Thioredoxin domain-containing protein (GLRX3) in Felis catus

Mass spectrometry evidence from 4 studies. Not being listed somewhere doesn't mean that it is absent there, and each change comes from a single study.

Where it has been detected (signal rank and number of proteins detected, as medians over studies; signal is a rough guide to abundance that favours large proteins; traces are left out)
• oocytes	#460 of 3200 (1 study)
• renal cortex	#710 of 2600 (1 study)
• renal medulla	#770 of 2400 (1 study)
• skeletal muscle	#830 of 2100 (1 study)
• connective tissue	#970 of 1800 (1 study)
• brain	#850 of 1300 (1 study)